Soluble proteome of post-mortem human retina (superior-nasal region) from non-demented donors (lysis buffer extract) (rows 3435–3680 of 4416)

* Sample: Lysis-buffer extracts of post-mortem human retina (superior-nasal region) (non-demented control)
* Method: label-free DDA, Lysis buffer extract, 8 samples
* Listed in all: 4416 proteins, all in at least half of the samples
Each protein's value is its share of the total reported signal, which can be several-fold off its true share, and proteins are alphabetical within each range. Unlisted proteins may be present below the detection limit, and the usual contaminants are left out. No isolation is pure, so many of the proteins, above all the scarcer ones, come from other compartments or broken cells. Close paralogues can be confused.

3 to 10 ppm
Calcium homeostasis endoplasmic reticulum protein (CHERP) [Q8IWX8]: annotated in: cytoplasm and perinuclear region; Melanoma-associated antigen D2 (MAGED2) [Q9UNF1]; Methylmalonyl-CoA epimerase, mitochondrial (MCEE) [Q96PE7]: annotated in: mitochondrion; SNARE-associated protein Snapin (SNAPIN) [O95295]: annotated in: membrane and cytoplasm; U2 small nuclear ribonucleoprotein B'' (SNRPB2) [P08579]: annotated in: nucleus; Somatostatin (SST) [P61278]: annotated in: secreted.

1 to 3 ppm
Ig-like domain-containing protein (A0A0J9YY99); Long-chain-fatty-acid--CoA ligase 5 (ACSL5) [Q9ULC5]: annotated in: mitochondrion and endoplasmic reticulum; Acetyl-coenzyme A synthetase, cytoplasmic (ACSS2) [Q9NR19]: annotated in: cytoplasm and cytosol; Acyl-CoA synthetase short-chain family member 3, mitochondrial (ACSS3) [Q9H6R3]: annotated in: mitochondrion; Adhesion G protein-coupled receptor A2 (ADGRA2) [Q96PE1]: annotated in: cell membrane and cell projection; Adipose-secreted signaling protein (ADISSP) [Q9GZN8]: annotated in: secreted; Dolichyl-phosphate beta-glucosyltransferase (ALG5) [Q9Y673]: annotated in: endoplasmic reticulum; Dolichyl pyrophosphate Man9GlcNAc2 alpha-1,3-glucosyltransferase (ALG6) [Q9Y672]: annotated in: endoplasmic reticulum; Alpha-1,2-mannosyltransferase ALG9 (ALG9) [Q9H6U8]: annotated in: endoplasmic reticulum; Amphoterin-induced protein 1 (AMIGO1) [Q86WK6]: annotated in: cell membrane and perikaryon; Ankyrin repeat and SAM domain-containing protein 1A (ANKS1A) [Q92625]: annotated in: cytoplasm and cell projection; AP-1 complex subunit mu-1 (AP1M1) [Q9BXS5]: annotated in: Golgi and cytoplasmic vesicle; Amyloid beta precursor protein binding family B member 1 (APBB1) [O00213]: annotated in: cell membrane and cytoplasm; Apolipoprotein L2 (APOL2) [Q9BQE5]: annotated in: cytoplasm; Brefeldin A-inhibited guanine nucleotide-exchange protein 3 (ARFGEF3) [Q5TH69]: annotated in: cytoplasm and cytoplasmic vesicle; Arginine and glutamate-rich protein 1 (ARGLU1) [Q9NWB6]: annotated in: nucleus and chromosome; Armadillo repeat-containing protein 10 (ARMC10) [Q8N2F6]: annotated in: endoplasmic reticulum and mitochondrion; ATPase family AAA domain-containing protein 3A (ATAD3A) [Q9NVI7]: annotated in: mitochondrion.
Atlastin-3 (ATL3) [Q6DD88]: annotated in: endoplasmic reticulum; Sarcoplasmic/endoplasmic reticulum calcium ATPase 1 (ATP2A1) [O14983]: annotated in: endoplasmic reticulum and sarcoplasmic reticulum membrane; Phospholipid-transporting ATPase IB (ATP8A2) [Q9NTI2]: annotated in: membrane and Golgi; Biorientation of chromosomes in cell division protein 1-like 1 (BOD1L1) [Q8NFC6]: annotated in: chromosome; BLOC-1-related complex subunit 7 (BORCS7) [Q96B45]: annotated in: lysosome; Uncharacterized protein C16orf86 (C16orf86) [Q6ZW13]; UPF0729 protein C18orf32 (C18orf32) [Q8TCD1]: annotated in: endoplasmic reticulum and lipid droplet; Uncharacterized protein C1orf50 (C1orf50) [Q9BV19]; Voltage-dependent N-type calcium channel subunit alpha-1B (CACNA1B) [Q00975]: annotated in: membrane; Calcium/calmodulin-dependent protein kinase kinase 1 (CAMKK1) [Q8N5S9]: annotated in: cytoplasm and nucleus; Caveolae-associated protein 2 (CAVIN2) [O95810]: annotated in: cytoplasm and cytosol; Chromobox protein homolog 5 (CBX5) [P45973]: annotated in: nucleus and chromosome; CD151 antigen (CD151) [P48509]: annotated in: cell membrane; CD99 antigen (CD99) [P14209]: annotated in: membrane; Serine/threonine-protein kinase MRCK beta (CDC42BPB) [Q9Y5S2]: annotated in: cytoplasm and cell membrane; Cadherin-11 (CDH11) [P55287]: annotated in: cell membrane; Cilia- and flagella-associated protein 20 (CFAP20) [Q9Y6A4]: annotated in: nucleus and cytoplasm; Coiled-coil-helix-coiled-coil-helix domain-containing protein 5 (CHCHD5) [Q9BSY4]: annotated in: mitochondrion.
Chitinase-3-like protein 1 (CHI3L1) [P36222]: annotated in: secreted and extracellular space; Collectrin (CLTRN) [Q9HBJ8]: annotated in: cell membrane; COX assembly mitochondrial protein homolog (CMC1) [Q7Z7K0]: annotated in: mitochondrion; Cx9C motif-containing protein 4 (CMC4) [P56277]: annotated in: mitochondrion; Calponin-1 (CNN1) [P51911]; Metal transporter CNNM3 (CNNM3) [Q8NE01]: annotated in: cell membrane; Cytochrome c oxidase assembly factor 7 (COA7) [Q96BR5]: annotated in: mitochondrion; Collectin-12 (COLEC12) [Q5KU26]: annotated in: membrane; Coatomer subunit epsilon (COPE) [O14579]: annotated in: cytoplasm and Golgi; CREB-regulated transcription coactivator 1 (CRTC1) [Q6UUV9]: annotated in: cytoplasm and nucleus; Cold shock domain-containing protein C2 (CSDC2) [Q9Y534]: annotated in: nucleus and cytoplasm; Cytochrome P450 20A1 (CYP20A1) [Q6UW02]: annotated in: membrane; Lipoamide acyltransferase component of branched-chain alpha-keto acid dehydrogenase complex, mitochondrial (DBT) [P11182]: annotated in: mitochondrion; DDB1- and CUL4-associated factor 11 (DCAF11) [Q8TEB1]; Dephospho-CoA kinase domain-containing protein (DCAKD) [Q8WVC6]; DET1- and DDB1-associated protein 1 (DDA1) [Q9BW61]; DDRGK domain-containing protein 1 (DDRGK1) [Q96HY6]: annotated in: endoplasmic reticulum; Dolichol-phosphate mannosyltransferase subunit 1 (DPM1) [O60762]: annotated in: endoplasmic reticulum.
Dr1-associated corepressor (DRAP1) [Q14919]: annotated in: nucleus; Developmentally-regulated GTP-binding protein 2 (DRG2) [P55039]: annotated in: nucleus and cytoplasm; Dysbindin (DTNBP1) [Q96EV8]: annotated in: cytoplasm and cytoplasmic vesicle membrane; Enhancer of mRNA-decapping protein 4 (EDC4) [Q6P2E9]: annotated in: cytoplasm and p-body; Eukaryotic translation initiation factor 4E (EIF4E) [P06730]: annotated in: cytoplasm and p-body; Eukaryotic translation initiation factor 4E-binding protein 2 (EIF4EBP2) [Q13542]: annotated in: cytoplasm and nucleus; Eukaryotic translation initiation factor 4 gamma 2 (EIF4G2) [P78344]; Endoplasmic reticulum membrane protein complex subunit 7 (EMC7) [Q9NPA0]: annotated in: endoplasmic reticulum; Echinoderm microtubule-associated protein-like 4 (EML4) [Q9HC35]: annotated in: cytoplasm and cytoskeleton; Transcription and mRNA export factor ENY2 (ENY2) [Q9NPA8]: annotated in: nucleus and nucleoplasm; Mammalian ependymin-related protein 1 (EPDR1) [Q9UM22]: annotated in: lysosome and secreted; Ephrin type-A receptor 4 (EPHA4) [P54764]: annotated in: cell membrane and cell projection; Ephrin type-A receptor 5 (EPHA5) [P54756]: annotated in: cell membrane and cell projection; Erbin (ERBIN) [Q96RT1]: annotated in: cell junction and hemidesmosome; Extended synaptotagmin-1 (ESYT1) [Q9BSJ8]: annotated in: endoplasmic reticulum and cell membrane; Gastrotropin (FABP6) [P51161]: annotated in: cytoplasm and membrane; Protein FAM171A1 (FAM171A1) [Q5VUB5]: annotated in: cell membrane; Glycosaminoglycan xylosylkinase (FAM20B) [O75063]: annotated in: Golgi.
Fragile X messenger ribonucleoprotein 1 (FMR1) [Q06787]: annotated in: cytoplasm and cytoplasmic ribonucleoprotein granule; Polypeptide N-acetylgalactosaminyltransferase 11 (GALNT11) [Q8NCW6]: annotated in: Golgi; Glyceraldehyde-3-phosphate dehydrogenase, testis-specific (GAPDHS) [O14556]: annotated in: cytoplasm; Transcriptional repressor p66-alpha (GATAD2A) [Q86YP4]: annotated in: nucleus and chromosome; Glutamyl-tRNA(Gln) amidotransferase subunit C, mitochondrial (GATC) [O43716]: annotated in: mitochondrion; ARF GTPase-activating protein GIT1 (GIT1) [Q9Y2X7]: annotated in: cytoplasm and synapse; Beta-galactosidase-1-like protein 2 (GLB1L2) [Q8IW92]: annotated in: secreted; Guanine nucleotide-binding protein G(I)/G(S)/G(O) subunit gamma-10 (GNG10) [P50151]: annotated in: cell membrane; HCLS1-associated protein X-1 (HAX1) [O00165]: annotated in: mitochondrion and endoplasmic reticulum; Protein-cysteine N-palmitoyltransferase HHAT-like protein (HHATL) [Q9HCP6]: annotated in: endoplasmic reticulum; Huntingtin-interacting protein 1-related protein (HIP1R) [O75146]: annotated in: cytoplasm and perinuclear region; HLA class II histocompatibility antigen, DP beta 1 chain (HLA-DPB1) [P04440]: annotated in: cell membrane and endoplasmic reticulum; High mobility group protein 20A (HMG20A) [Q9NP66]: annotated in: nucleus; High mobility group nucleosome-binding domain-containing protein 4 (HMGN4) [O00479]: annotated in: nucleus; Protein Hook homolog 1 (HOOK1) [Q9UJC3]: annotated in: cytoplasm and cytoskeleton; Serine protease HTRA1 (HTRA1) [Q92743]: annotated in: cell membrane and secreted; Hyccin 2 (HYCC2) [Q8IXS8]: annotated in: cytoplasm and cytosol; Immunoglobulin heavy variable 3/OR16-12 (non-functional) (IGHV3OR16-12) [A0A075B7B8].
Immunoglobulin kappa variable 4-1 (IGKV4-1) [P06312]: annotated in: secreted and cell membrane; Protein turtle homolog B (IGSF9B) [Q9UPX0]: annotated in: postsynaptic cell membrane and postsynaptic density; Protein Red (IK) [Q13123]: annotated in: nucleus and nucleoplasm; Interleukin-18 (IL18) [Q14116]: annotated in: cytoplasm and cytosol; Integrin-linked kinase-associated serine/threonine phosphatase 2C (ILKAP) [Q9H0C8]: annotated in: cytoplasm; IQ motif and SEC7 domain-containing protein 2 (IQSEC2) [Q5JU85]: annotated in: cytoplasm; Integrin beta-5 (ITGB5) [P18084]: annotated in: cell membrane; Integral membrane protein 2B (ITM2B) [Q9Y287]: annotated in: Golgi and cell membrane; Katanin p80 WD40 repeat-containing subunit B1 (KATNB1) [Q9BVA0]: annotated in: cytoplasm and cytoskeleton; Lysosome-associated membrane glycoprotein 5 (LAMP5) [Q9UJQ1]: annotated in: cell membrane and cytoplasmic vesicle; Apolipoprotein(a) (LPA) [P08519]; Low-density lipoprotein receptor-related protein 1B (LRP1B) [Q9NZR2]: annotated in: membrane; Latexin (LXN) [Q9BS40]: annotated in: cytoplasm; Lymphocyte antigen 6H (LY6H) [O94772]: annotated in: cell membrane; ADP-ribose glycohydrolase MACROD2 (MACROD2) [A1Z1Q3]: annotated in: nucleus; Protein MANBAL (MANBAL) [Q9NQG1]: annotated in: membrane; Microtubule-associated serine/threonine-protein kinase 1 (MAST1) [Q9Y2H9]: annotated in: cell membrane and cytoplasm; Myoglobin (MB) [P02144]: annotated in: cytoplasm and sarcoplasm.
Monoglyceride lipase (MGLL) [Q99685]: annotated in: cytoplasm and cytosol; Microsomal glutathione S-transferase 1 (MGST1) [P10620]: annotated in: endoplasmic reticulum and mitochondrion; Mesoderm induction early response protein 1 (MIER1) [Q8N108]: annotated in: nucleus and cytoplasm; Large ribosomal subunit protein uL13m (MRPL13) [Q9BYD1]: annotated in: mitochondrion; Large ribosomal subunit protein uL4m (MRPL4) [Q9BYD3]: annotated in: mitochondrion; Small ribosomal subunit protein bS1m (MRPS28) [Q9Y2Q9]: annotated in: mitochondrion; Metallothionein-1H (MT1H) [P80294]; Mitochondrial fission process protein 1 (MTFP1) [Q9UDX5]: annotated in: mitochondrion; Myosin-7 (MYH7) [P12883]: annotated in: cytoplasm and myofibril; N-acylethanolamine-hydrolyzing acid amidase (NAAA) [Q02083]: annotated in: lysosome and membrane; Alpha-N-acetylglucosaminidase (NAGLU) [P54802]: annotated in: lysosome; Neuron navigator 1 (NAV1) [Q8NEY1]: annotated in: cytoplasm and cytoskeleton; Nuclear receptor coactivator 5 (NCOA5) [Q9HCD5]: annotated in: nucleus; Nuclear distribution protein nudE homolog 1 (NDE1) [Q9NXR1]: annotated in: cytoplasm and cytoskeleton; NADH dehydrogenase [ubiquinone] 1 beta subcomplex subunit 2, mitochondrial (NDUFB2) [O95178]: annotated in: mitochondrion; Serine/threonine-protein kinase Nek9 (NEK9) [Q8TD19]: annotated in: cytoplasm and nucleus; NELL2-interacting cell ontogeny regulator 1 (NICOL1) [Q5BLP8]: annotated in: secreted and cytoplasm; Neuroligin-2 (NLGN2) [Q8NFZ4]: annotated in: cell membrane and postsynaptic cell membrane.
Nucleolar protein 4-like (NOL4L) [Q96MY1]; Neuronal pentraxin-2 (NPTX2) [P47972]: annotated in: secreted; Pro-neuropeptide Y (NPY) [P01303]: annotated in: secreted and cytoplasmic vesicle; Neurogranin (NRGN) [Q92686]; 8-oxo-dGDP phosphatase NUDT18 (NUDT18) [Q6ZVK8]; Nucleoporin NUP35 (NUP35) [Q8NFH5]: annotated in: nucleus and nuclear pore complex; Nuclear pore complex protein Nup85 (NUP85) [Q9BW27]: annotated in: nucleus and nuclear pore complex; Inositol polyphosphate 5-phosphatase OCRL (OCRL) [Q01968]: annotated in: cytoplasmic vesicle and phagosome membrane; Short-wave-sensitive opsin 1 (OPN1SW) [P03999]: annotated in: cell membrane and photoreceptor inner segment; tRNA N6-adenosine threonylcarbamoyltransferase (OSGEP) [Q9NPF4]: annotated in: cytoplasm and nucleus; Deubiquitinase OTUD6B (OTUD6B) [Q8N6M0]; Oxidoreductase-like domain-containing protein 1 (OXLD1) [Q5BKU9]; Prolyl 4-hydroxylase subunit alpha-1 (P4HA1) [P13674]: annotated in: endoplasmic reticulum; Programmed cell death protein 10 (PDCD10) [Q9BUL8]: annotated in: cytoplasm and Golgi; Peroxisomal membrane protein 11B (PEX11B) [O96011]: annotated in: peroxisome; GPI-anchor transamidase component PIGT (PIGT) [Q969N2]: annotated in: endoplasmic reticulum; Lysosomal phospholipase A and acyltransferase (PLA2G15) [Q8NCC3]: annotated in: lysosome and secreted; 1-phosphatidylinositol 4,5-bisphosphate phosphodiesterase delta-3 (PLCD3) [Q8N3E9]: annotated in: membrane and cytoplasm.
Perilipin-1 (PLIN1) [O60240]: annotated in: endoplasmic reticulum and lipid droplet; Phospholipid transfer protein (PLTP) [P55058]: annotated in: secreted and nucleus; Phosphomevalonate kinase (PMVK) [Q15126]: annotated in: cytoplasm and cytosol; Protein O-glucosyltransferase 3 (POGLUT3) [Q7Z4H8]: annotated in: endoplasmic reticulum; DNA-directed RNA polymerases I, II, and III subunit RPABC3 (POLR2H) [P52434]: annotated in: nucleus and nucleolus; Phosphopantothenoylcysteine decarboxylase (PPCDC) [Q96CD2]; Protein phosphatase 1E (PPM1E) [Q8WY54]: annotated in: nucleus and cytoplasm; Protein phosphatase 1L (PPM1L) [Q5SGD2]: annotated in: membrane; Protein phosphatase 1 regulatory subunit 21 (PPP1R21) [Q6ZMI0]: annotated in: early endosome; Serine/threonine-protein phosphatase 2A 56 kDa regulatory subunit delta isoform (PPP2R5D) [Q14738]: annotated in: cytoplasm and nucleus; Serine/threonine-protein phosphatase 2A 56 kDa regulatory subunit epsilon isoform (PPP2R5E) [Q16537]: annotated in: cytoplasm; cAMP-dependent protein kinase catalytic subunit beta (PRKACB) [P22694]: annotated in: cytoplasm and cell membrane; U4/U6 small nuclear ribonucleoprotein Prp4 (PRPF4) [O43172]: annotated in: nucleus; Proline-rich transmembrane protein 2 (PRRT2) [Q7Z6L0]: annotated in: cell membrane and presynaptic cell membrane; Myeloblastin (PRTN3) [P24158]: annotated in: cytoplasmic granule and secreted; Proteasome activator complex subunit 3 (PSME3) [P61289]: annotated in: nucleus and cytoplasm; Proteasome inhibitor PI31 subunit (PSMF1) [Q92530]: annotated in: cytoplasm and endoplasmic reticulum; Focal adhesion kinase 1 (PTK2) [Q05397]: annotated in: cell junction and focal adhesion.
Receptor-type tyrosine-protein phosphatase-like N (PTPRN) [Q16849]: annotated in: membrane and cytoplasmic vesicle; Queuine tRNA-ribosyltransferase catalytic subunit 1 (QTRT1) [Q9BXR0]: annotated in: cytoplasm and mitochondrion; Rab9 effector protein with kelch motifs (RABEPK) [Q7Z6M1]: annotated in: cytoplasm and endosome membrane; Rap guanine nucleotide exchange factor 1 (RAPGEF1) [Q13905]: annotated in: early endosome; Retinoic acid receptor responder protein 2 (RARRES2) [Q99969]: annotated in: secreted; RNA-binding protein 4B (RBM4B) [Q9BQ04]: annotated in: nucleus and nucleolus; REST corepressor 3 (RCOR3) [Q9P2K3]: annotated in: nucleus; Regulator of G-protein signaling 17 (RGS17) [Q9UGC6]: annotated in: membrane and synapse; Regulator of G-protein signaling 7 (RGS7) [P49802]: annotated in: cytoplasm and cytosol; E3 ubiquitin-protein ligase RNF126 (RNF126) [Q9BV68]: annotated in: cytoplasm and nucleus; E3 ubiquitin-protein ligase RNF170 (RNF170) [Q96K19]: annotated in: endoplasmic reticulum; Regulation of nuclear pre-mRNA domain-containing protein 2 (RPRD2) [Q5VT52]; Ribonucleoside-diphosphate reductase subunit M2 B (RRM2B) [Q7LG56]: annotated in: cytoplasm and nucleus; Deoxynucleoside triphosphate triphosphohydrolase SAMHD1 (SAMHD1) [Q9Y3Z3]: annotated in: nucleus and chromosome; Histone deacetylase complex subunit SAP18 (SAP18) [O00422]: annotated in: nucleus and cytoplasm; SAP30-binding protein (SAP30BP) [Q9UHR5]: annotated in: nucleus; Thialysine N-epsilon-acetyltransferase (SAT2) [Q96F10]: annotated in: cytoplasm; SR-related and CTD-associated factor 8 (SCAF8) [Q9UPN6]: annotated in: nucleus.
Scavenger receptor class B member 1 (SCARB1) [Q8WTV0]: annotated in: cell membrane and membrane; Splicing regulator SDE2 (SDE2) [Q6IQ49]: annotated in: nucleus and cytoplasm; Serine dehydratase-like (SDSL) [Q96GA7]; Protein transport protein Sec24B (SEC24B) [O95487]: annotated in: cytoplasmic vesicle and copii-coated vesicle membrane; Protein transport protein Sec61 subunit alpha isoform 1 (SEC61A1) [P61619]: annotated in: endoplasmic reticulum; Selenoprotein W (SELENOW) [P63302]: annotated in: cytoplasm; Seizure protein 6 homolog (SEZ6) [Q53EL9]: annotated in: cell membrane; Solute carrier family 15 member 2 (SLC15A2) [Q16348]: annotated in: apical cell membrane and cytoplasmic vesicle; Sodium/potassium/calcium exchanger 2 (SLC24A2) [Q9UI40]: annotated in: cell membrane; Tricarboxylate transport protein, mitochondrial (SLC25A1) [P53007]: annotated in: mitochondrion; Glucose-6-phosphate exchanger SLC37A4 (SLC37A4) [O43826]: annotated in: endoplasmic reticulum; Metal cation symporter ZIP14 (SLC39A14) [Q15043]: annotated in: cell membrane and apical cell membrane; Zinc transporter SLC39A7 (SLC39A7) [Q92504]: annotated in: endoplasmic reticulum and Golgi; Kanadaptin (SLC4A1AP) [Q9BWU0]: annotated in: nucleus and cytoplasm; Electrogenic sodium bicarbonate cotransporter 4 (SLC4A5) [Q9BY07]: annotated in: apical cell membrane and basolateral cell membrane; Stromal membrane-associated protein 2 (SMAP2) [Q8WU79]: annotated in: cytoplasm; Structural maintenance of chromosomes flexible hinge domain-containing protein 1 (SMCHD1) [A6NHR9]: annotated in: chromosome; SPARC-related modular calcium-binding protein 1 (SMOC1) [Q9H4F8]: annotated in: secreted and extracellular space.
U1 small nuclear ribonucleoprotein C (SNRPC) [P09234]: annotated in: nucleus; Protein SON (SON) [P18583]: annotated in: nucleus; Secreted phosphoprotein 24 (SPP2) [Q13103]: annotated in: secreted; Sequestosome-1 (SQSTM1) [Q13501]: annotated in: cytoplasmic vesicle and autophagosome; Serine/arginine-rich splicing factor 5 (SRSF5) [Q13243]: annotated in: nucleus; Sulfiredoxin-1 (SRXN1) [Q9BYN0]: annotated in: cytoplasm; Cohesin subunit SA-1 (STAG1) [Q8WVM7]: annotated in: nucleus and chromosome; Striatin-4 (STRN4) [Q9NRL3]: annotated in: cytoplasm; Dolichyl-diphosphooligosaccharide--protein glycosyltransferase subunit STT3A (STT3A) [P46977]: annotated in: endoplasmic reticulum; SUN domain-containing protein 2 (SUN2) [Q9UH99]: annotated in: nucleus and endosome membrane; Synapsin-3 (SYN3) [O14994]: annotated in: cytoplasmic vesicle and secretory vesicle; Transforming acidic coiled-coil-containing protein 2 (TACC2) [O95359]: annotated in: cytoplasm and nucleus; Protein TANC1 (TANC1) [Q9C0D5]: annotated in: postsynaptic density; Tapasin (TAPBP) [O15533]: annotated in: endoplasmic reticulum; Tudor domain-containing protein 7 (TDRD7) [Q8NHU6]: annotated in: cytoplasm; THO complex subunit 6 (THOC6) [Q86W42]: annotated in: nucleus; Mitochondrial import inner membrane translocase subunit TIM50 (TIMM50) [Q3ZCQ8]: annotated in: mitochondrion and nucleus; Transducin-like enhancer protein 3 (TLE3) [Q04726]: annotated in: nucleus.
Transmembrane protein 256 (TMEM256) [Q8N2U0]: annotated in: membrane; Transmembrane protein 33 (TMEM33) [P57088]: annotated in: endoplasmic reticulum and melanosome; Transmembrane protein 65 (TMEM65) [Q6PI78]: annotated in: cell membrane and mitochondrion; Trafficking protein particle complex subunit 1 (TRAPPC1) [Q9Y5R8]: annotated in: Golgi and endoplasmic reticulum; Trafficking protein particle complex subunit 12 (TRAPPC12) [Q8WVT3]: annotated in: endoplasmic reticulum and nucleus; Trafficking protein particle complex subunit 4 (TRAPPC4) [Q9Y296]: annotated in: postsynaptic cell membrane and Golgi; Trafficking protein particle complex subunit 5 (TRAPPC5) [Q8IUR0]: annotated in: Golgi and endoplasmic reticulum; TP53-regulated inhibitor of apoptosis 1 (TRIAP1) [O43715]: annotated in: mitochondrion; E3 ubiquitin-protein ligase TRIM36 (TRIM36) [Q9NQ86]: annotated in: cytoplasm and cytoplasmic vesicle; TSC22 domain family protein 2 (TSC22D2) [O75157]; Tau-tubulin kinase 1 (TTBK1) [Q5TCY1]: annotated in: cytoplasm; Ubiquitin-conjugating enzyme E2 D3 (UBE2D3) [P61077]: annotated in: cell membrane and endosome membrane; Ubiquitin-like protein 7 (UBL7) [Q96S82]; UBX domain-containing protein 6 (UBXN6) [Q9BZV1]: annotated in: cytoplasm and cytosol; Protein unc-119 homolog B (UNC119B) [A6NIH7]: annotated in: cell projection and cilium; RING finger protein unkempt homolog (UNK) [Q9C0B0]: annotated in: cytoplasm; Ubiquitin carboxyl-terminal hydrolase 47 (USP47) [Q96K76]: annotated in: cytoplasm; Visual system homeobox 2 (VSX2) [P58304]: annotated in: nucleus.
Vesicle transport through interaction with t-SNAREs homolog 1A (VTI1A) [Q96AJ9]: annotated in: cytoplasmic vesicle and Golgi; WD repeat-containing protein 37 (WDR37) [Q9Y2I8]: annotated in: cytoplasm and nucleus; WD repeat-containing protein 82 (WDR82) [Q6UXN9]: annotated in: nucleus and chromosome; DNA repair protein XRCC4 (XRCC4) [Q13426]: annotated in: nucleus and chromosome; Protein zer-1 homolog (ZER1) [Q7Z7L7]; Zinc finger protein 638 (ZNF638) [Q14966]: annotated in: nucleus.